**PA14_19350 – Putative peptidase or cellulase, Pseudomonas aeruginosa**

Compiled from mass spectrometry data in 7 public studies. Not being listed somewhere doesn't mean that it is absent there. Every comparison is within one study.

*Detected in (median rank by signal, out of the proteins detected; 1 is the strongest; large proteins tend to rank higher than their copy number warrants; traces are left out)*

- pellicle biofilm: no. 420 of 1800 (1 study)
- cultured cells: no. 550 of 2600 (6 studies, 310 to 1700)

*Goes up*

- 10 h vs 1 h of growth, in Pseudomonas aeruginosa PA14 liquid cultures: 1.7× (n=4)

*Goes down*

- nutrient-replete growth vs 48 h nitrogen starvation, in Pseudomonas aeruginosa UCBPP-PA14 cells in MOPS minimal medium: 5.4× (n=4)
- 3 h vs 1 h of growth, in Pseudomonas aeruginosa PA14 liquid cultures: 1.8× (n=4)